gmk – Guanylate kinase, Bacillus subtilis

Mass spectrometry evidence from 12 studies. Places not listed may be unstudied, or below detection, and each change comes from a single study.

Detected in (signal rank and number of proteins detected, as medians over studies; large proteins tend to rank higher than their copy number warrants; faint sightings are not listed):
* pellicle biofilm | #570 of 2500 (1 study)
* cultured cells | #550 of 1700 (8 studies, middle half 350 to 600)
* spores and germinating cells | #580 of 1500 (1 study)
* spores | #650 of 1500 (2 studies, 600 to 700)

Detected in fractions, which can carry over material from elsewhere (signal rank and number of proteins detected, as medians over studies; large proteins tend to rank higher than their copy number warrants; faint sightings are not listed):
* cultured cells, soluble fraction | #260 of 1700 (1 study)

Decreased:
* 60 min at 54 °C vs before heat shock, wild type, in Bacillus subtilis cultures grown in LB medium at 37 °C: 1.9-fold (n=3)